== MARVEL domain-containing protein (SYPL1), Felis catus [A0A5F5Y1D6] ==

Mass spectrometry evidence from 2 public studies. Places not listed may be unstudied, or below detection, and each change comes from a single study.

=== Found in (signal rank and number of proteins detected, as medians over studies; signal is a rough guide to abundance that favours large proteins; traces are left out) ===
* skeletal muscle — rank 500 of 2100 (1 study)
* connective tissue — rank 730 of 1800 (1 study)
* renal medulla — rank 1200 of 2400 (1 study)
* renal cortex — rank 1400 of 2600 (1 study)